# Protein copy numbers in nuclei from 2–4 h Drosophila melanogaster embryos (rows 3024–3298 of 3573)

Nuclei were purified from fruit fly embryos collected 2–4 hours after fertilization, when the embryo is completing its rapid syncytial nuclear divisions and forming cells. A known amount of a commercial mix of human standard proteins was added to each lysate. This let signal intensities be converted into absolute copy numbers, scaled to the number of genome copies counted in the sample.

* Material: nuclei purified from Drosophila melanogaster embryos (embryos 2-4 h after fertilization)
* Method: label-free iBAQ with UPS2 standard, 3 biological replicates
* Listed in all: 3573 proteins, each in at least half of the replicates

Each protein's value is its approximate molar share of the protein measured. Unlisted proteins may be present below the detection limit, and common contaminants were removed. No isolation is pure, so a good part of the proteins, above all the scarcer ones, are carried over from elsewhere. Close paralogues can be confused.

3024. PlexA – Plexin A, isoform F; 2.3 ppm
3025. mute – Muscle wasted, isoform C; 2.3 ppm
3026. FBXL12 – GH10766p; 2.3 ppm, found in 2 of 3
3027. CG7071 – CG7071, isoform A; 2.3 ppm, found in 2 of 3
3028. Ttd14 – TRPL translocation defect protein 14; 2.3 ppm
3029. RhoGAP1A – GH15984p; 2.3 ppm
3030. Dmel\CG6195 – AT06125p; 2.3 ppm
3031. Rad23 – UV excision repair protein RAD23; 2.3 ppm
3032. CG12182-RA – CG12182, isoform A; 2.2 ppm
3033. toc – Toucan protein; 2.2 ppm
3034. thr – Protein three rows; 2.2 ppm
3035. PlexB – Plexin-B; 2.2 ppm
3036. CSN4 – COP9 signalosome complex subunit 4; 2.2 ppm, found in 2 of 3
3037. Actn – Alpha-actinin, sarcomeric; 2.2 ppm
3038. okr – DNA repair and recombination protein RAD54-like; 2.2 ppm
3039. Vav – Protein vav; 2.2 ppm
3040. TM9SF4 – Transmembrane 9 superfamily member; 2.2 ppm, found in 2 of 3
3041. CG11905 – CG11905, isoform B; 2.2 ppm
3042. nuf-RB – MIP16041p; 2.2 ppm
3043. Dmel\CG11696 – LD18373p; 2.2 ppm
3044. CG30015 – SD19814p; 2.2 ppm
3045. Pdp – GM14286p; 2.2 ppm
3046. wfs1 – Wolframin; 2.2 ppm
3047. NC2alpha – GH27814p; 2.2 ppm, found in 2 of 3
3048. Uggt – UDP-glucose:glycoprotein glucosyltransferase; 2.2 ppm
3049. Coa7 – Cytochrome c oxidase assembly factor 7 homolog; 2.2 ppm
3050. Pura – CG33275, isoform C; 2.2 ppm
3051. Tmem70 – Transmembrane protein 70 homolog, mitochondrial; 2.1 ppm, found in 2 of 3
3052. Idua – Alpha-L-iduronidase; 2.1 ppm
3053. CG5535 – CG5535, isoform B; 2.1 ppm
3054. mld-RA – IP14518p; 2.1 ppm
3055. CG34149 – CG34149, isoform A; 2.1 ppm, found in 2 of 3
3056. CG5116-RA – CG5116, isoform A; 2.1 ppm
3057. Ns4 – Guanine nucleotide-binding protein-like 1; 2.1 ppm
3058. DIP2 – Disco-interacting protein 2; 2.1 ppm
3059. Npc2a – NPC intracellular cholesterol transporter 2 homolog a; 2.1 ppm, found in 2 of 3
3060. CG3309 – CG3309, isoform B; 2.1 ppm
3061. Polr3D – GM08670p; 2.1 ppm
3062. Crag – DENN domain-containing protein Crag; 2.1 ppm
3063. Rint1 – RINT1-like protein; 2 ppm
3064. brn – Beta-1,3-galactosyltransferase brn; 2 ppm
3065. sha – Shavenoid, isoform C; 2 ppm, found in 2 of 3
3066. CT23878 – LD30178p; 2 ppm
3067. Abcd1 – ATP-binding cassette sub-family D member 1; 2 ppm
3068. CG12728 – CG12728, isoform B; 2 ppm
3069. Rab2 – Ras-related protein Rab-2; 2 ppm
3070. Tsf2 – Transferrin 2; 2 ppm, found in 2 of 3
3071. EfTuM – Elongation factor Tu; 2 ppm
3072. CG42588 – CG42588, isoform A; 2 ppm
3073. CG10874 – CG10874, isoform B; 2 ppm
3074. dib – Cytochrome P450 302a1, mitochondrial; 2 ppm, found in 2 of 3
3075. crm – Protein cramped; 2 ppm
3076. vlc – RE52822p; 1.9 ppm
3077. neb – Kinesin-like protein; 1.9 ppm
3078. rt – Protein O-mannosyltransferase 1; 1.9 ppm
3079. Sccpdh2 – RH49330p; 1.9 ppm
3080. ics – Icarus, isoform A; 1.9 ppm, found in 2 of 3
3081. Ufsp2 – Probable Ufm1-specific protease 2; 1.9 ppm
3082. CG10237 – CG10237, isoform A; 1.9 ppm, found in 2 of 3
3083. CG17129 – CG17129, isoform A; 1.9 ppm
3084. gro – Protein groucho; 1.9 ppm
3085. CG17683 – Probable cytosolic Fe-S cluster assembly factor CG17683; 1.9 ppm
3086. Dip-B – Dipeptidase B, isoform A; 1.9 ppm
3087. CG32264 – CG32264, isoform L; 1.9 ppm
3088. Sou – GH10162p; 1.9 ppm
3089. CG1774 – CG1774, isoform A; 1.9 ppm, found in 2 of 3
3090. caly – Ubiquitin carboxyl-terminal hydrolase calypso; 1.9 ppm, found in 2 of 3
3091. rudhira – Breast carcinoma-amplified sequence 3 homolog; 1.9 ppm
3092. sdt – RE70031p; 1.9 ppm
3093. PDZ-GEF – Dizzy isoform CII; 1.9 ppm
3094. Ube4B – Ubiquitin conjugation factor E4 B; 1.9 ppm
3095. Bsg – Basigin, isoform B; 1.9 ppm, found in 2 of 3
3096. uex – Unextended protein; 1.8 ppm
3097. CG6511 – CG6511, isoform A; 1.8 ppm
3098. Past1 – EH domain containing protein; 1.8 ppm
3099. Q29QV6 – IP14020p; 1.8 ppm
3100. Glys – Glycogen [starch] synthase; 1.8 ppm
3101. Vps16A – Vacuolar protein sorting-associated protein 16 homolog; 1.8 ppm
3102. Ipo9 – Importin-9; 1.8 ppm
3103. Prm – Paramyosin, long form; 1.8 ppm
3104. Usp7 – Ubiquitin carboxyl-terminal hydrolase 7; 1.8 ppm
3105. Dmel\CG7739 – RE36966p; 1.8 ppm
3106. Fdh – Alcohol dehydrogenase class-3; 1.8 ppm, found in 2 of 3
3107. Zasp52 – PDZ and LIM domain protein Zasp; 1.8 ppm, found in 2 of 3
3108. mEFTu2 – Elongation factor Tu, mitochondrial; 1.8 ppm
3109. mino – Minotaur, isoform B; 1.8 ppm
3110. Spindly – Spindly; 1.8 ppm
3111. SoYb – Putative ATP-dependent RNA helicase SoYb; 1.8 ppm
3112. CG10903 – CG10903, isoform A; 1.8 ppm, found in 2 of 3
3113. Hel89B – Helicase 89B, isoform B; 1.8 ppm
3114. aop – Ets DNA-binding protein pokkuri; 1.8 ppm
3115. CG8306 – Putative fatty acyl-CoA reductase CG8306; 1.8 ppm
3116. NC2beta – Protein Dr1; 1.7 ppm, found in 2 of 3
3117. Mo25 – Protein Mo25; 1.7 ppm, found in 2 of 3
3118. Smg6 – GH14566p; 1.7 ppm
3119. CG12428 – CG12428, isoform A; 1.7 ppm
3120. Drep2 – Drep2; 1.7 ppm
3121. Nrx-IV – Neurexin-4; 1.7 ppm
3122. CG1657 – Receptor-mediated endocytosis protein 6 homolog; 1.7 ppm
3123. CG7705-RA – CG7705, isoform A; 1.7 ppm
3124. CG1427 – O-phosphoseryl-tRNA(Sec) selenium transferase; 1.7 ppm
3125. BEST:LD25345 – UDP-glucuronosyltransferase; 1.7 ppm, found in 2 of 3
3126. CG43163 – CG43163, isoform C; 1.7 ppm
3127. mtRNApol – DNA-directed RNA polymerase; 1.7 ppm
3128. Unc-115a – DUNC-115l; 1.7 ppm, found in 2 of 3
3129. CG14441 – CG14441, isoform A; 1.7 ppm
3130. Dmel\CG12863 – Zinc finger CCHC domain-containing protein 4; 1.7 ppm, found in 2 of 3
3131. mus301 – Helicase POLQ-like; 1.7 ppm
3132. CG6509 – CG6509, isoform D; 1.7 ppm
3133. SIDL – Trafficking protein particle complex subunit 10; 1.7 ppm
3134. spri – Protein sprint; 1.7 ppm
3135. mus312 – Structure-specific endonuclease subunit SLX4; 1.7 ppm
3136. NUCB1 – IP03868p; 1.7 ppm, found in 2 of 3
3137. key – NF-kappa-B essential modulator; 1.7 ppm
3138. fry – Protein furry; 1.7 ppm
3139. Ahcy – Adenosylhomocysteinase; 1.7 ppm, found in 2 of 3
3140. Su(dx) – E3 ubiquitin-protein ligase Su(dx); 1.7 ppm
3141. Rad9 – Cell cycle checkpoint control protein Rad9; 1.7 ppm, found in 2 of 3
3142. Strump – WASH complex subunit homolog 5; 1.6 ppm
3143. Rich – Guanine nucleotide exchange factor subunit Rich; 1.6 ppm
3144. CG4880 – CG4880, isoform B; 1.6 ppm
3145. Gnpnat – Probable glucosamine 6-phosphate N-acetyltransferase; 1.6 ppm, found in 2 of 3
3146. ogre – Innexin inx1; 1.6 ppm
3147. hth – Homeobox protein homothorax; 1.6 ppm, found in 2 of 3
3148. Sema1b – MIP07328p; 1.6 ppm
3149. CG12992 – CG12992, isoform B; 1.6 ppm, found in 2 of 3
3150. car – Vacuolar protein sorting-associated protein 33A; 1.6 ppm
3151. CG14073 – CG14073, isoform B; 1.6 ppm
3152. mei-218 – AT14088p; 1.6 ppm
3153. PMCA – Calcium-transporting ATPase; 1.6 ppm
3154. Pten – Phosphatase and tensin homolog; 1.6 ppm
3155. dbo – Kelch-like protein diablo; 1.6 ppm
3156. Hip14 – Palmitoyltransferase Hip14; 1.6 ppm
3157. baz – Bazooka, isoform A; 1.6 ppm
3158. CG8734 – IP11266p; 1.6 ppm, found in 2 of 3
3159. heca – Headcase protein; 1.6 ppm, found in 2 of 3
3160. Glyp – Glycogen phosphorylase; 1.6 ppm
3161. Sas-6 – Spindle assembly abnormal protein 6 homolog; 1.6 ppm
3162. Msp300 – Muscle-specific protein 300 kDa; 1.6 ppm
3163. CG14621 – Solute carrier family 35 member E1 homolog; 1.6 ppm, found in 2 of 3
3164. CG9649 – CG9649 protein; 1.6 ppm, found in 2 of 3
3165. Cand1 – Cullin-associated NEDD8-dissociated protein 1; 1.6 ppm
3166. Tango9 – LP09696p; 1.6 ppm
3167. Cyt-b5 – Cytochrome b5; 1.6 ppm, found in 2 of 3
3168. CG7611 – WD repeat-containing protein 26 homolog; 1.6 ppm, found in 2 of 3
3169. vret – Protein vreteno; 1.5 ppm
3170. Dmel\CG17712 – BcDNA.GH03377; 1.5 ppm
3171. Prosap – Prosap, isoform E; 1.5 ppm
3172. S-Lap8 – Cytosol aminopeptidase; 1.5 ppm
3173. Spt-I – Serine palmitoyltransferase 1; 1.5 ppm
3174. Dmel\CG11771 – LD37516p; 1.5 ppm
3175. Dmel\CG2124 – CG2124; 1.5 ppm
3176. CG5776 – CG5776, isoform A; 1.5 ppm
3177. CG5080 – CG5080, isoform A; 1.5 ppm, found in 2 of 3
3178. Dmel\CG33116 – FI05338p; 1.5 ppm, found in 2 of 3
3179. RhoBTB – Rho-related BTB domain containing, isoform C; 1.5 ppm
3180. cnc – Segmentation protein cap'n'collar; 1.5 ppm
3181. CG14411 – LD41575p; 1.5 ppm, found in 2 of 3
3182. CG1637 – Purple acid phosphatase; 1.5 ppm
3183. peo – Protein pendolino; 1.5 ppm, found in 2 of 3
3184. Sema1a – Semaphorin-1A; 1.5 ppm, found in 2 of 3
3185. CG4238 – CG4238, isoform E; 1.5 ppm
3186. Dmel\CG8778 – SD19268p; 1.5 ppm, found in 2 of 3
3187. Rac1 – Ras-related protein Rac1; 1.4 ppm
3188. cora – Protein 4.1 homolog; 1.4 ppm
3189. Atg16 – Autophagy-specific gene 16, isoform C; 1.4 ppm
3190. hpo – Serine/threonine-protein kinase hippo; 1.4 ppm
3191. hob – Protein hobbit; 1.4 ppm
3192. Pax – LD06038p; 1.4 ppm
3193. CG32473-RB – CG32473, isoform B; 1.4 ppm
3194. zormin – Zormin, isoform I; 1.4 ppm
3195. Lkb1 – Serine/threonine-protein kinase STK11; 1.4 ppm
3196. SR-CII – Scavenger receptor class C type II; 1.4 ppm
3197. CG6765 – CG6765, isoform C; 1.4 ppm, found in 2 of 3
3198. mRpS14 – CG32533, isoform B; 1.4 ppm, found in 2 of 3
3199. BoYb – Putative ATP-dependent RNA helicase BoYb; 1.4 ppm, found in 2 of 3
3200. cact – NF-kappa-B inhibitor cactus; 1.4 ppm
3201. pros – Homeobox protein prospero; 1.4 ppm
3202. CG32365 – RE27723p; 1.4 ppm
3203. Paics – Bifunctional phosphoribosylaminoimidazole carboxylase/phosphoribosylaminoimidazole succinocarboxamide synthetase; 1.4 ppm
3204. CG10289 – CG10289, isoform B; 1.4 ppm, found in 2 of 3
3205. mbc-RA – FI24101p1; 1.4 ppm
3206. veli – Protein lin-7 homolog; 1.4 ppm, found in 2 of 3
3207. PIG-O – GPI ethanolamine phosphate transferase 3, catalytic subunit; 1.4 ppm
3208. CG34382 – CG34382, isoform D; 1.3 ppm, found in 2 of 3
3209. CG10151 – CG10151, isoform A; 1.3 ppm, found in 2 of 3
3210. cos – Kinesin-like protein costa; 1.3 ppm
3211. TwdlF – LD19715p; 1.3 ppm, found in 2 of 3
3212. salm – Homeotic protein spalt-major; 1.3 ppm
3213. Ppa – Partner of Paired; 1.3 ppm, found in 2 of 3
3214. Gp150 – Gp150, isoform E; 1.3 ppm
3215. wal – Walrus, isoform A; 1.3 ppm
3216. Cralbp – Cellular retinaldehyde binding protein; 1.3 ppm, found in 2 of 3
3217. Uba2 – Smt3 activating enzyme 2; 1.3 ppm
3218. Ent2 – Equilibrative nucleoside transporter 2, isoform A; 1.3 ppm, found in 2 of 3
3219. Gen – Flap endonuclease GEN; 1.3 ppm, found in 2 of 3
3220. BcDNA.LD22679 – BcDNA.LD22679; 1.3 ppm
3221. Pus10 – Putative tRNA pseudouridine synthase Pus10; 1.3 ppm
3222. CG1416 – CG1416, isoform A; 1.3 ppm, found in 2 of 3
3223. DAAM – CG14622-PA, isoform A; 1.3 ppm
3224. Tti1 – Telo2 interacting protein 1; 1.3 ppm
3225. Gfat2 – glutamine--fructose-6-phosphate transaminase (isomerizing); 1.3 ppm, found in 2 of 3
3226. Tpst – Protein-tyrosine sulfotransferase; 1.3 ppm
3227. CG10417 – Probable protein phosphatase CG10417; 1.3 ppm
3228. RhoGAP71E – Rho GTPase activating protein at 71E, isoform G; 1.3 ppm, found in 2 of 3
3229. AGBE – 1,4-Alpha-Glucan branching enzyme; 1.2 ppm, found in 2 of 3
3230. Kr-h2 – Krueppel homolog 2; 1.2 ppm, found in 2 of 3
3231. CtsB1 – Cathepsin B1, isoform A; 1.2 ppm, found in 2 of 3
3232. CrebA – Cyclic AMP response element-binding protein A; 1.2 ppm, found in 2 of 3
3233. Sobp – GH22790p; 1.2 ppm, found in 2 of 3
3234. Usp14 – CG5384, isoform A; 1.2 ppm, found in 2 of 3
3235. Dyrk3 – Putative dual specificity tyrosine-phosphorylation-regulated kinase 3 homolog; 1.2 ppm
3236. poe – Protein purity of essence; 1.2 ppm
3237. NFAT – Nuclear factor of activated T-cells 5; 1.2 ppm, found in 2 of 3
3238. Letm1 – Mitochondrial proton/calcium exchanger protein; 1.2 ppm
3239. Vps45 – Vacuolar protein sorting-associated protein 45; 1.2 ppm
3240. CG6406 – CG6406, isoform A; 1.2 ppm, found in 2 of 3
3241. spo – Cytochrome P450 307a1; 1.2 ppm, found in 2 of 3
3242. tay – Tay bridge, isoform D; 1.2 ppm
3243. Gdi – GDP dissociation inhibitor, isoform A; 1.2 ppm, found in 2 of 3
3244. CG32772 – CG32772, isoform D; 1.2 ppm
3245. Sos – Protein son of sevenless; 1.2 ppm
3246. CG16974 – CG16974, isoform A; 1.2 ppm
3247. l(2)k14710 – Lethal (2) k14710, isoform B; 1.2 ppm
3248. nod – Kinesin-like protein Nod; 1.2 ppm
3249. Mef2 – Myocyte-specific enhancer factor 2; 1.2 ppm
3250. nudC – Nuclear migration protein nudC; 1.1 ppm
3251. Dmel\CG7289 – LD12115p; 1.1 ppm, found in 2 of 3
3252. Sse – separase; 1.1 ppm
3253. Asx – Polycomb group protein Asx; 1.1 ppm
3254. Pi4KIIalpha – Phosphatidylinositol 4-kinase type 2; 1.1 ppm
3255. ClC-b – Chloride channel protein; 1.1 ppm
3256. Dmel\CG30403 – MADF domain-containing protein; 1.1 ppm, found in 2 of 3
3257. BEST:LD30049 – CG5704, isoform A; 1.1 ppm, found in 2 of 3
3258. Nle – Protein Notchless; 1.1 ppm, found in 2 of 3
3259. Ptpmeg – Tyrosine-protein phosphatase; 1.1 ppm, found in 2 of 3
3260. Dmel\CG3589 – Peroxisomal leader peptide-processing protease; 1.1 ppm
3261. kuz – CG7147-PC, isoform C; 1.1 ppm
3262. CG5953 – CG5953, isoform A; 1.1 ppm, found in 2 of 3
3263. Nprl2 – GATOR complex protein NPRL2; 1.1 ppm, found in 2 of 3
3264. CG31729 – Phospholipid-transporting ATPase; 1.1 ppm
3265. CG15099 – Protein DOP1 homolog; 1.1 ppm
3266. CG11245 – IP14104p; 1.1 ppm, found in 2 of 3
3267. pug – C-1-tetrahydrofolate synthase, cytoplasmic; 1.1 ppm
3268. Dmel\CG7384 – LD46023p; 1.1 ppm
3269. Rab3-GAP – Rab3 GTPase-activating protein non-catalytic subunit; 1.1 ppm
3270. CG42516-RA – CG42516, isoform A; 1.1 ppm, found in 2 of 3
3271. dnt – Tyrosine-protein kinase Dnt; 1.1 ppm
3272. CG7987 – CG7987, isoform A; 1.1 ppm
3273. PIP4K – Phosphatidylinositol 5-phosphate 4-kinase, isoform A; 1.1 ppm
3274. Med – Mothers against decapentaplegic homolog; 1.1 ppm, found in 2 of 3
3275. robo2 – Roundabout 2; 1.1 ppm, found in 2 of 3
3276. EG:100G10.8 – EG:100G10.8 protein; 1.1 ppm
3277. tweek – Tweek, isoform I; 1.1 ppm
3278. mam – Neurogenic protein mastermind; 1.1 ppm, found in 2 of 3
3279. AnxB9 – Annexin B9; 1.1 ppm, found in 2 of 3
3280. CYLD – ubiquitinyl hydrolase 1; 1.1 ppm, found in 2 of 3
3281. Fak – Focal adhesion kinase, isoform D; 1 ppm
3282. jub – LIM domain-containing protein jub; 1 ppm, found in 2 of 3
3283. Dsor1 – Dual specificity mitogen-activated protein kinase kinase dSOR1; 1 ppm
3284. CG42672 – CG42672, isoform D; 1 ppm
3285. Dmel\CG9215 – RH47711p; 1 ppm, found in 2 of 3
3286. Slik – Sterile20-like kinase, isoform F; 1 ppm
3287. Edem2 – alpha-1,2-Mannosidase; 1 ppm
3288. CG6118 – CG6118, isoform C; 1 ppm
3289. clos – Closca; 1 ppm
3290. bard – Bard; 1 ppm
3291. Sin1 – Stress-activated map kinase-interacting protein 1; 1 ppm
3292. Slip1 – Slo-interacting protein 1; 1 ppm, found in 2 of 3
3293. GstO2 – Glutathione S transferase O2, isoform B; 1 ppm
3294. Dmel\CG14710 – Uncharacterized protein; 1 ppm, found in 2 of 3
3295. MoxGM95 – Prophenoloxidase; 0.98 ppm, found in 2 of 3
3296. Rdh1 – NADP-retinol dehydrogenase; 0.98 ppm
3297. Ctps – CTP synthase; 0.97 ppm
3298. l(2)k14505 – Lethal (2) k14505, isoform A; 0.97 ppm, found in 2 of 3